== Arabidopsis thaliana YCF37 (At2g23670/F26B6.32) ==

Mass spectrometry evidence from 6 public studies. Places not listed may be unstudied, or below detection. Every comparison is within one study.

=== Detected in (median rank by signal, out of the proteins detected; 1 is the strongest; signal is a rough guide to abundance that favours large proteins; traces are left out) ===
seedling — rank 3500 of 6800 (1 study)

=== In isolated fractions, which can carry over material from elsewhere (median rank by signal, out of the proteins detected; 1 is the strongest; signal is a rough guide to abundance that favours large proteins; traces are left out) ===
shoot, thylakoids — rank 100 of 2600 (1 study)
leaf, thylakoid membranes — rank 110 of 1100 (3 studies, 84 to 250)

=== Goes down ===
proUBQ10::sfGFP-MfnG (OMY-producing) vs wild type [shoots of 14-day-old Arabidopsis thaliana seedlings grown on MS Gelzan plates]: 1.8× (n=3)